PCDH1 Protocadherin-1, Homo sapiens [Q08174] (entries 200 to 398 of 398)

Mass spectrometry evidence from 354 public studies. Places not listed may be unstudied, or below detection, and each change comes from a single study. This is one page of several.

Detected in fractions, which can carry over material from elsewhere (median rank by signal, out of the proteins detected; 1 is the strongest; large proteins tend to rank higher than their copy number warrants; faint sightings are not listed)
- HCC4011 cells, culture medium	rank 180 of 850 (1 study)
- PANC-1 cells, cell surface	rank 240 of 1400 (1 study)
- urine, extracellular vesicles	rank 310 of 2200 (4 studies, 110 to 660)
- MIA PaCa-2 cells, culture medium	rank 280 of 1900 (2 studies, 260 to 300)
- hippocampus, extracellular vesicles	rank 200 of 870 (1 study)
- T-47D cells, extracellular vesicles	rank 180 of 690 (1 study)
- COLO 205 cells, culture medium	rank 340 of 2200 (1 study)
- HBEC34-KT cells, culture medium	rank 260 of 1400 (1 study)
- HaCaT cells, culture medium	rank 260 of 1200 (2 studies, 240 to 280)
- cerebral cortex, synaptoneurosomes	rank 590 of 5400 (1 study)
- HUVEC, culture medium	rank 450 of 3100 (1 study)
- MCF-7 cells, extracellular vesicles	rank 410 of 2000 (1 study)
- HT-29 cells, culture medium	rank 470 of 2200 (1 study)
- HCT116 cells, culture medium	rank 520 of 2500 (1 study)
- COLO 205 cells, extracellular vesicles	rank 480 of 2100 (1 study)
- RPMI 8226 cells, cell surface	rank 610 of 2900 (2 studies, 360 to 850)
- blood plasma, depleted of abundant proteins	rank 610 of 2600 (2 studies, 420 to 790)
- T128 cells, cell surface	rank 640 of 2800 (1 study)
- colorectal cancer cell lines, culture medium	rank 810 of 4100 (1 study)
- SW480 cells, culture medium	rank 900 of 5100 (1 study)
- cancer-associated fibroblasts, culture medium	rank 840 of 4100 (1 study)
- HNSCC cell lines, culture medium	rank 720 of 3000 (1 study)
- N/TERT keratinocytes, cell surface	rank 790 of 2800 (1 study)
- pancreatic ductal adenocarcinoma cells, secretome	rank 840 of 3100 (1 study)
- hippocampus, lysis buffer extract	rank 1000 of 4300 (1 study)
- nasal epithelial cells, mucus	rank 1000 of 4000 (1 study)
- cerebral cortex, microvessels	rank 1300 of 6100 (1 study)
- iPSC-derived astrocytes, extracellular vesicles (Homo sapiens with JC polyomavirus)	rank 1100 of 3600 (1 study)
- lung cancer cell lines, culture medium	rank 1200 of 4100 (1 study)
- neuroblastoma xenograft, plasma membrane	rank 1200 of 4300 (1 study)
- angular gyrus, sarkosyl-insoluble fraction	rank 1800 of 7500 (1 study)

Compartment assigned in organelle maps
- plasma membrane	iNeurons

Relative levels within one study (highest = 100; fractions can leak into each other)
- pancreas cancer cell lines 100, upper aerodigestive tract cancer cell lines 47, urinary tract cancer cells 45, thyroid cancer cells 41, down to bone cancer cell lines 6
- HCC1937 cells 100, HCC1954 cells 89, HCC70 cells 80, MCF7 cells 55, down to HCC1569 cells 33
- SUM185PE cells 100, HCC1937 cells 50, MDA-MB-468 cells 27, MDA-MB-453 cells 20, down to HCC2157 cells 16
- induced pluripotent stem cells 100, embryoid bodies 20, foreskin fibroblasts 9
- induced pluripotent stem cells 100, HT-29 cells 53, RKO cells 13
- embryonic stem cells 100, embryoid bodies 34, foreskin fibroblasts 22
- embryonic stem cells 100, embryoid bodies 39, foreskin fibroblasts 35
- SU.86.86 cells 100, TT cells 77, COR-L24 cells 13, KYSE-270 cells 5
- pancreatic cancer cell lines culture medium 100, cancer-associated fibroblasts culture medium 50, lung cancer cell lines culture medium 35, colorectal cancer cell lines culture medium 32
- HPAC cells 100, AsPC-1 cells 81, SW1990 cells 74, Panc 10.05 cells 57
- NCI-H1437 cells culture medium 100, NCI-H1975 cells culture medium 85, NCI-H23 cells culture medium 2

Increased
- vemurafenib (24 h) vs untreated, in human A375 melanoma cells: 2.2× (n=3)
- BRAF-inhibitor-resistant A375R vs parental A375, both DMSO-treated, in BRAF-inhibitor-resistant human A375R melanoma cells selected with PLX4032 vs human A375 melanoma cells: 2.2× (n=4)
- term vs second trimester gestation, in extracellular vesicles isolated from human amniotic fluid: 2.2× (n=6)
- LPS (24 h) vs untreated, in differentiated polarized monolayers of human ARPE-19 cells: 2.2× (n=3)
- SARS-CoV-2 infection vs mock, both vehicle-treated, in primary normal human bronchial epithelial cells (NHBE) grown in culture: 3.2× (n=6)
- 20 µM E2 vs untreated, in human BT474 breast cancer cells: 2.2× (n=4)
- ancestral SARS-CoV-2 (7 days) vs UV-inactivated ancestral virus, in human Calu-3 lung adenocarcinoma cells: 1.3× (n=3)
- ancestral SARS-CoV-2 (7 days) vs not infected, in human Calu-3 lung adenocarcinoma cells: 1.3× (n=3)
- differentiated cells vs stem cells, in differentiated epithelial cells of human colon organoids grown in vitro vs stem cells of human colon organoids grown in vitro: 1.7× (n=3)
- Torin vs DMSO, in cultured human cells (FamC set): 1.6× (n=4)
- Torin plus CK2 inhibitor vs Torin alone, in cultured human cells (FamC set): 1.5× (n=4)
- 14 days of differentiation (PBS) vs undifferentiated, in human neural stem cells differentiated in culture for 14 days vs human neural stem cells in culture: 2× (n=3)
- TXNIP knockout vs non-targeting control, in serum-free conditioned medium (secretome) of human DLD1 colorectal cancer cells: 1.5× (n=3)
- neoplastic parenchyma vs histologically healthy acinar parenchyma, in microdissected parenchymal regions of pancreas from pancreatic ductal adenocarcinoma patients: 2.2× (n=9)
- 5 µM FRB44 vs untreated, in patient-derived GNS166 glioma stem cells cultured as adherent neural stem cell cultures: quantified only in FRB44 (n=4)
- 5 µM FRB56 vs untreated, in patient-derived GNS166 glioma stem cells cultured as adherent neural stem cell cultures: quantified only in FRB56 (n=4)
- YRDC knockdown vs control knockdown, both in high threonine medium, in human GSC456 glioblastoma stem cells: 3.8× (n=4)
- RSL3 vs vehicle (DMSO), in human HT-1080 fibrosarcoma cells: 1.3× (n=3)
- PHD2 and GSTP1 double knockout vs control, in human HT29 colorectal cancer cells: 2.9× (n=3)
- 25 µM mitragynine (24 h) vs DMSO vehicle, in human HT-29 colorectal adenocarcinoma cells: 1.9× (n=5)
- 50 µM mitragynine (24 h) vs DMSO vehicle, in human HT-29 colorectal adenocarcinoma cells: 3.1× (n=5)
- 10 µM DUBTAC A1 (48 h) vs DMSO, in human Huh7 cells: 1.9× (n=3)
- day 15 vs day 9 of differentiation, in human iPSC-derived NGN2-induced glial-free excitatory neurons (igNeurons) differentiated from iPSCs: 1.6× (n=3)
- iPSC 201B7 vs parental dermal fibroblasts, in human induced pluripotent stem cells 201B7 vs human dermal fibroblasts HDF1388 in culture: quantified only in iPSC (n=3)
- day 7 of differentiation vs day 0 iPSCs, in human Ff-I01 iPSCs differentiated into hepatocyte-like cells in 2D culture: 1.4× (n=3)
- pitavastatin (24 h) vs DMSO, in BRAF-inhibitor resistant cells, in human K029A melanoma cells: 2.1× (n=3)
- chronic BRAF-inhibitor resistant vs parental, both DMSO-treated, in human K029A melanoma cells: 9.5× (n=3)
- pitavastatin (24 h) vs DMSO, in LacZ-expressing cells, in chronically BRAF-inhibitor adapted human K029A melanoma cells: 1.6× (n=3)
- TGF-β for 48 h (samples labelled tgfb_1ug) vs untreated, in primary human kidney proximal tubular epithelial cells (hTECs) expanded in culture: 1.3× (n=3)
- STARD7 shRNA knockdown vs control shRNA, in human MCF7 breast cancer cells: 4.7× (n=3)
- long-term estrogen-deprived (LTED) vs parental, both serum-starved and unstimulated, in human MCF7 breast cancer cells: 4× (n=3)
- tamoxifen-resistant (TAMR) vs parental, both serum-starved and unstimulated, in human MCF7 breast cancer cells: 7× (n=3)
- long-term estrogen deprivation vs parental regular medium, in human MCF7 breast cancer cells: 7× (n=3)
- IFN-γ (48 h) vs no IFN-γ, both with negative control siRNA, in human NCI-H1944 lung adenocarcinoma cells: 1.6× (n=3)
- day 59 duct-like organoids vs day 13 pancreatic progenitors, in pancreatic cells differentiated in vitro from human embryonic stem cell line HUES8: 2.2× (n=3)
- β-boswellic acid (50 µM, 48 h) vs untreated, in human PC-3 prostate cancer cells: 3.5× (n=3)
- differentiated vs undifferentiated, wild type, in human SH-SY5Y neuroblastoma cells: quantified only in Diff WT (n=3)
- hypoxia vs normoxia, both at pH 6.4, in human SW1222 colorectal cancer cells: 1.9× (n=3)
- acidic pH 6.4 vs pH 7.4, both in hypoxia, in human SW1222 colorectal cancer cells: 3.3× (n=3)
- temozolomide for 3 days vs untreated, in human U251 glioblastoma cells under continuous temozolomide treatment: 1.9× (n=5)
- 1 nM R1881 for 14 h vs DMSO, in human VCaP prostate cancer cells after 2 days in hormone-deprived medium: 2.9× (n=3)
- 1 nM R1881 for 28 h vs DMSO, in human VCaP prostate cancer cells after 2 days in hormone-deprived medium: 3.2× (n=3)

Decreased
- 22Rv1 prostate cancer cells vs benign RWPE-1 cells, both in MEM, in human 22Rv1 prostate cancer cells vs human RWPE-1 benign prostate epithelial cells: quantified only in RWPE-1 MEM (n=3)
- riboflavin-deficient vs 1 µM riboflavin medium, 96 h, in human A375 melanoma cells: 1.5× (n=5)
- triple-negative breast tumor vs matched adjacent non-tumor tissue, in surgically resected breast tissue from patients with triple-negative breast cancer: 2× (n=9)
- SARS-CoV-2 infection (24 h) vs mock, in human Calu-3 cells: 1.5× (n=3)
- day 25 vs day 0 of differentiation, in human cerebral organoids derived from stem cells: 1.9× (n=4)
- day 43 vs day 0 of differentiation, in human cerebral organoids derived from stem cells: 2× (n=4)
- 1% blood spike-in vs no blood, in cerebrospinal fluid from human donors: 4.8× (n=4)
- inflamed Crohn's disease vs non-IBD control, in colon mucosa from surgical resections of humans: 2.4× (n=8)
- cortical organoids (BrainPhys medium) vs undifferentiated iPSCs, in 10-week cortical organoids differentiated from human induced pluripotent stem cells vs human induced pluripotent stem cells (UCLiOO017-A-1 line): 1.7× (n=3)
- covalent PIN1 inhibitor CL41 vs DMSO, in cultured human cells: 1.3× (n=2)
- covalent PIN1 inhibitor CL74 vs DMSO, in cultured human cells: 1.3× (n=2)
- rosiglitazone vs solvent control, in adipocytes differentiated in culture from stromal vascular fraction cells of human subcutaneous adipose tissue: 2.7× (n=7)
- embryoid bodies vs iPSCs, in embryoid bodies differentiated from human hi12 iPSCs vs human hi12 induced pluripotent stem cells: 5× (n=3)
- embryoid body differentiation vs undifferentiated stem cells, in embryoid bodies differentiated from human H9 embryonic stem cells vs human H9 embryonic stem cells: 3× (n=3)
- embryoid body differentiation vs undifferentiated stem cells, in embryoid bodies differentiated from human HS980 embryonic stem cells vs human HS980 embryonic stem cells: 2.6× (n=3)
- V8 protease (24 h) vs vehicle control, in culture medium of human HaCaT keratinocytes: 2.3× (n=5)
- interferon gamma vs untreated, in cultured human umbilical vein endothelial cells: 1.7× (n=3)
- induced hepatocytes vs iPSCs, both control, in induced hepatocytes differentiated from human iPSCs in culture vs human induced pluripotent stem cells: 3.8× (n=5)
- day 1 vs day 0 of neuronal differentiation, in H9 human embryonic stem cells differentiating into induced neurons by NGN2 induction: 5.7× (n=2)
- day 2 vs day 0 of neuronal differentiation, in H9 human embryonic stem cells differentiating into induced neurons by NGN2 induction: 11× (n=2)
- day 4 vs day 0 of neuronal differentiation, in H9 human embryonic stem cells differentiating into induced neurons by NGN2 induction: 8.3× (n=2)
- day 6 vs day 0 of neuronal differentiation, in H9 human embryonic stem cells differentiating into induced neurons by NGN2 induction: 11× (n=2); this study has 3 more such comparisons
- 9 days of differentiation vs undifferentiated iPSCs, in human iPSC-derived NGN2-induced glial-free excitatory neurons (igNeurons) differentiated from iPSCs: 2.9× (n=3)
- day 7 of neuronal induction vs undifferentiated iPSCs, in human iPSC-derived cells carrying doxycycline-inducible NGN2, cultured feeder-free: 4.1× (n=3)
- day 14 of neuronal induction vs undifferentiated iPSCs, in human iPSC-derived cells carrying doxycycline-inducible NGN2, cultured feeder-free: 3.1× (n=3)
- JC polyomavirus infection (day 28) vs mock infection, in small extracellular vesicles from the supernatant of human iPSC-derived astrocytes: 1.7× (n=4)
- day 17 of differentiation vs day 0, in human induced pluripotent stem cells differentiated into keratinocytes in culture: 5.4× (n=5)
- passage 0 vs day 17 of differentiation, in human induced pluripotent stem cells differentiated into keratinocytes in culture: quantified only in Day 17 (n=5)
- day 3 of neuronal differentiation vs undifferentiated iPSCs, in human KOLF2.1J iPSCs differentiated into neurons in culture: 14× (n=5)
- day 7 of neuronal differentiation vs undifferentiated iPSCs, in human KOLF2.1J iPSCs differentiated into neurons in culture: 9.2× (n=5)
- day 10 of neuronal differentiation vs undifferentiated iPSCs, in human KOLF2.1J iPSCs differentiated into neurons in culture: 4.6× (n=5)
- day 14 of neuronal differentiation vs undifferentiated iPSCs, in human KOLF2.1J iPSCs differentiated into neurons in culture: 2.7× (n=5); this study has 2 more such comparisons
- day 1 vs day 0 of doxycycline-induced NGN3 differentiation, in human NGN3-inducible iPSC-derived neurons (NGN3m line) differentiated in culture: quantified only in Day 0 (n=3)
- day 3 vs day 0 of doxycycline-induced NGN3 differentiation, in human NGN3-inducible iPSC-derived neurons (NGN3m line) differentiated in culture: quantified only in Day 0 (n=3)
- day 5 vs day 0 of doxycycline-induced NGN3 differentiation, in human NGN3-inducible iPSC-derived neurons (NGN3m line) differentiated in culture: quantified only in Day 0 (n=3)
- HSV-1 (MOI 0.1, 5 days) vs mock infection, in human iPSC-derived (KOLF2.1J) neurons differentiated for 21 days: 1.9× (n=3)
- HSV-1 (MOI 1, 5 days) vs mock infection, in human iPSC-derived (KOLF2.1J) neurons differentiated for 21 days: 2× (n=3)
- day 4 of differentiation vs day 0 iPSCs, in human Ff-I01 iPSCs differentiated into hepatocyte-like cells in 2D culture: 2.3× (n=2)
- day 11 of differentiation vs day 0 iPSCs, in human Ff-I01 iPSCs differentiated into hepatocyte-like cells in 2D culture: 1.4× (n=3)
- day 21 of differentiation vs day 0 iPSCs, in human Ff-I01 iPSCs differentiated into hepatocyte-like cells in 2D culture: 1.5× (n=3)
- pitavastatin plus GGPP vs pitavastatin alone, in BRAF-inhibitor resistant cells, in human K029A melanoma cells: 2.5× (n=3)
- LNCaP prostate cancer cells vs benign RWPE-1 cells, both in MEM, in human LNCaP prostate cancer cells vs human RWPE-1 benign prostate epithelial cells: quantified only in RWPE-1 MEM (n=3)
- lung tumor vs normal tumor-adjacent tissue, in lung tissue of non-small cell lung cancer patients: 4.4× (n=25)
- squamous cell carcinoma vs adenocarcinoma, in early-stage non-small cell lung cancer tumours: 1.5× (n=32)
- large cell carcinoma vs adenocarcinoma, in early-stage non-small cell lung cancer tumours: 1.3× (n=22)
- large cell neuroendocrine carcinoma vs adenocarcinoma, in early-stage non-small cell lung cancer tumours: 1.5× (n=10)
- sotorasib (5 days) vs DMSO, in human pancreatic ductal adenocarcinoma cells: 2.2× (n=3)
- PC3 prostate cancer cells vs benign RWPE-1 cells, both in MEM, in human PC3 prostate cancer cells vs human RWPE-1 benign prostate epithelial cells: quantified only in RWPE-1 MEM (n=3)
- interleukin-6 plus diclofenac vs interleukin-6 alone (6 h), in primary human hepatocytes in culture: 1.8× (n=3)
- 7 days after wounding vs 1 day after wounding, in full-thickness skin biopsies from leg wounds of healthy older adults: 1.6× (n=14)
- CDS2 knockout vs control sgRNA, in human SK-MEL-2 melanoma cells: 2× (n=4)
- MPP8 knockout vs non-targeting control, in human SK-N-BE2 neuroblastoma cells expressing Cas9: quantified only in NTC control (n=3)
- 4 days vs 0 min of differentiation, in human pluripotent stem cells differentiating into cerebral organoids: 2.2× (n=4)
- 8 days vs 0 min of differentiation, in human pluripotent stem cells differentiating into cerebral organoids: 2.3× (n=4)
- TBXT-inhibiting DARPin D4 vs control DARPin E3_5, both with non-targeting sgRNA, in human UM-Chor1 chordoma cells expressing Cas9: 1.7× (n=3)
- TBXT-inhibiting DARPin D4 vs control DARPin E3_5, both with IGFBP3 knockout, in human UM-Chor1 chordoma cells expressing Cas9: 1.9× (n=3)
- CKD stage 3 vs healthy controls, in urine of adult people: 2.9× (n=6)
- CKD stage 5 vs healthy controls, in urine of adult people: 6.1× (n=6)

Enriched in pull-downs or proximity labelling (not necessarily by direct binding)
- CAR-BirA BioID vs control construct, in streptavidin pull-downs from human 16HBE bronchial epithelial cells: quantified only in CAR-BirA (n=4)
- FLAG-SPSB1 pull-down vs empty vector pull-down, in anti-FLAG pull-downs from human 293FT cells: quantified only in SPSB1 bait (n=4)
- AHA-labeled newly synthesized protein enrichment vs methionine-only negative control, both untreated, in newly synthesized proteins enriched by click chemistry from culture medium of human A375 melanoma cells: quantified only in AHA control (n=4)
- nanoparticle set B enrichment vs no nanoparticles, in human cerebrospinal fluid peptides in the flow-through of mixed-mode anion exchange glycopeptide enrichment: 5.5× (n=2)
- furan-biotin BF with NBS oxidation vs DMSO only, in avidin pull-downs from cultured human epithelial cells surface-labelled on ice: quantified only in BF + NBS (n=3)
- biotinylated glycoproteins vs non-biotinylated background, parental cells, in cell surface of human 293T cells: quantified only in PAR surface (n=4)
- mEGFP-SEC22B pull-down vs mEGFP alone pull-down, in GFP-Trap pull-downs from lentivirally transduced human HUVECs: quantified only in SEC22B-GFP (n=3)
- FLAG-Tau P301L pull-down vs no-tag control, in anti-FLAG pull-downs from human iPSC-derived neurons: 3× (n=5)
- Ac4GalNAz-labelled pull-down vs vehicle (DMSO) pull-down, in streptavidin pull-downs of newly synthesized extracellular matrix proteins from human NCI-H358 lung carcinoma cells grown in decellularized rat lung scaffolds: quantified only in scaffold Ac4GalNAz (n=3)
- surface-biotinylated capture vs control capture, hypoxia, in streptavidin pull-downs from patient-derived glioblastoma culture U3017MG: 5.4× (n=3)

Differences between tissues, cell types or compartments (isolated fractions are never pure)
- blood outgrowth endothelial cells vs umbilical vein endothelial cells, both untreated, in Homo sapiens: 2.1× higher (n=3)
- density fraction 7 (mitochondria-enriched EVs) vs fraction 4 (endo-lysosomal-enriched EVs), in extracellular vesicles isolated by density gradient from postmortem brain tissue of individuals with Alzheimer's disease: 2.3× lower (n=8)
- density fraction 8 vs fraction 1, in extracellular vesicles isolated by density gradient from postmortem brain tissue of individuals with Alzheimer's disease: 3.2× lower (n=5)
- isolated cerebral vessels vs bulk cortical tissue, in cortical brain tissue of healthy adult humans: 1.7× lower (n=4)
- extracellular vesicles vs input CSF, in Homo sapiens cerebrospinal fluid: 5.5× lower (n=2, technical repeats)
- epithelium overlying fibroblastic foci vs IPF alveoli, in laser-capture microdissected formalin-fixed lung tissue from humans: 3.6× lower (n=11)
- fibroblasts vs iPSCs, in Homo sapiens: 12× lower (n=3)
- foreskin fibroblasts vs H9 embryonic stem cells, in Homo sapiens: 4.4× lower (n=3)
- foreskin fibroblasts vs HS980 embryonic stem cells, in Homo sapiens: 2.8× lower (n=3)
- HT-29 cells vs iPSCs, in Homo sapiens: 1.9× lower (n=3)
- RKO cells vs iPSCs, in Homo sapiens: 7.7× lower (n=3)
- white matter vs cortex in control brain, in laser-microdissected formalin-fixed post-mortem human brain tissue: 3.6× lower (n=3)

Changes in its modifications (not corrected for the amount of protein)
- S918 phosphorylation (Q08174): 4 days vs 0 min of differentiation, in human pluripotent stem cells differentiating into cerebral organoids: 2.5× lower (n=4)
- S918 phosphorylation (Q08174): 8 days vs 0 min of differentiation, in human pluripotent stem cells differentiating into cerebral organoids: 2.2× lower (n=4)
- S949 phosphorylation (Q08174): 10% serum (10 min) vs untreated, in human cardiac myocytes (HCM) in culture: 2.7× lower (n=4)
- S949 phosphorylation (Q08174): 10% serum (10 min) vs untreated, in human HaCaT cells: 1.9× lower (n=4)
- S949 phosphorylation (Q08174): Salmonella infection (30 min) vs uninfected, in human HCT116 cells: 2.7× lower (n=3)
- S949 phosphorylation (Q08174): 4 days vs 0 min of differentiation, in human pluripotent stem cells differentiating into cerebral organoids: 2.2× lower (n=4)
- S949 phosphorylation (Q08174): 8 days vs 0 min of differentiation, in human pluripotent stem cells differentiating into cerebral organoids: 2.2× lower (n=4)
- S962 phosphorylation (Q08174): MRTX1257 (24 h) vs DMSO, in human MIA PaCa-2 pancreatic cancer cells: 1.4× higher (n=4)
- S962 phosphorylation (Q08174): 4 days vs 0 min of differentiation, in human pluripotent stem cells differentiating into cerebral organoids: 1.5× lower (n=4)
- S962 phosphorylation (Q08174): 8 days vs 0 min of differentiation, in human pluripotent stem cells differentiating into cerebral organoids: 1.5× lower (n=4)
- S962 phosphorylation (Q08174): hypoxia and glucose deprivation vs normoxia and glucose-replete, in human T24 bladder cancer cells: 2.6× lower (n=3)
- S962 phosphorylation (Q08174): 10 µM ALGERNON (72 h) vs untreated, in human U251 glioblastoma cells: 1.9× higher (n=4)
- S962 phosphorylation (Q08174): ETC-159 (56 h) vs vehicle, in orthotopic xenograft tumours of human HPAF-II pancreatic cancer cells in NSG mice: 1.7× higher (n=5)
- S973 phosphorylation (Q08174): CT45 siRNA vs control siRNA, untreated, in human 59M ovarian cancer cells: 2.5× higher (n=4)
- S973 phosphorylation (Q08174): CT45 siRNA vs control siRNA, carboplatin, in human 59M ovarian cancer cells: 2.5× higher (n=4)
- S973 phosphorylation (Q08174): MRTX1257 (24 h) vs DMSO, in human NCI-H358 lung cancer cells: 1.3× higher (n=4)
- S973 phosphorylation (Q08174): 10% serum (10 min) vs untreated, in human HaCaT cells: 2.9× lower (n=4)
- S973 phosphorylation (Q08174): 10% serum (10 min) vs untreated, in human ML-1 cells: 3.2× lower (n=4)
- S973 phosphorylation (Q08174): cisplatin for 24 h vs untreated, V5 control cells, in human OVCAR5 ovarian cancer cells: 2.1× higher (n=4)
- S973 phosphorylation (Q08174): cisplatin for 24 h vs untreated, V5-CT45 cells, in human OVCAR5 ovarian cancer cells: 3.2× higher (n=4)
- S973 phosphorylation (Q08174): 4 days vs 0 min of differentiation, in human pluripotent stem cells differentiating into cerebral organoids: 1.8× lower (n=4)
- S973 phosphorylation (Q08174): 8 days vs 0 min of differentiation, in human pluripotent stem cells differentiating into cerebral organoids: 1.8× lower (n=4)
- S973 phosphorylation (Q08174): ETC-159 (56 h) vs vehicle, in orthotopic xenograft tumours of human HPAF-II pancreatic cancer cells in NSG mice: 2.6× higher (n=5)
- S973 and/or S984 phosphorylation (Q08174): insulin (10 nM, 15 min) vs unstimulated, in human SH-SY5Y neuroblastoma cells, serum-starved for 4 h: 1.5× lower (n=5)
- S984 phosphorylation (Q08174): CT45 siRNA vs control siRNA, untreated, in human 59M ovarian cancer cells: 2.2× higher (n=4)
- S984 phosphorylation (Q08174): MRTX1257 (24 h) vs DMSO, in human NCI-H358 lung cancer cells: 1.4× higher (n=4)
- S984 phosphorylation (Q08174): cisplatin for 24 h vs untreated, V5-CT45 cells, in human OVCAR5 ovarian cancer cells: 1.8× higher (n=4)
- S984 phosphorylation (Q08174): 4 days vs 0 min of differentiation, in human pluripotent stem cells differentiating into cerebral organoids: 1.8× lower (n=4)
- S984 phosphorylation (Q08174): 8 days vs 0 min of differentiation, in human pluripotent stem cells differentiating into cerebral organoids: 2× lower (n=4)
- S984 phosphorylation (Q08174): MRTX1257 (72 h) vs DMSO, in human SW837 colorectal cancer cells: 1.5× higher (n=4)
- S984 phosphorylation (Q08174): hypoxia and glucose deprivation vs normoxia and glucose-replete, in human T24 bladder cancer cells: 3.4× lower (n=3)
- S984 phosphorylation (Q08174): ETC-159 (56 h) vs vehicle, in orthotopic xenograft tumours of human HPAF-II pancreatic cancer cells in NSG mice: 2.9× higher (n=5)
- S986 phosphorylation (Q08174): ETC-159 (56 h) vs vehicle, in orthotopic xenograft tumours of human HPAF-II pancreatic cancer cells in NSG mice: 1.7× higher (n=5)
- Y1022 phosphorylation (Q08174): 10% serum (10 min) vs untreated, in human HaCaT cells: 87× higher (n=4)